Bos taurus CAND2 TIP120 domain-containing protein

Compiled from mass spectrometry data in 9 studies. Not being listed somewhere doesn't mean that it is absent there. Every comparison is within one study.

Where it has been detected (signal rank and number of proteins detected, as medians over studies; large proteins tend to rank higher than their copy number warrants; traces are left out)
* skeletal muscle  no. 240 of 940 (1 study)
* longissimus thoracis muscle  no. 230 of 600 (1 study)
* 8-12 cell embryo  no. 810 of 1600 (1 study)
* embryo  no. 1000 of 1700 (1 study)
* arcuate nucleus  no. 2400 of 4300 (1 study)
* anterior pituitary  no. 2500 of 3800 (1 study)
* kidney  no. 3300 of 5200 (1 study)

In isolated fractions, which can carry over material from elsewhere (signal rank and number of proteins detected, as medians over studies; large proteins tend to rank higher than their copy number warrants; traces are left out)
* rod outer segments, membranes  no. 210 of 2900 (1 study)

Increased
* primary bovine myoblast lines derived from skeletal muscle and expanded in culture | conventional differentiation medium vs undifferentiated myoblasts in myoblast medium | 1.9× (n=2)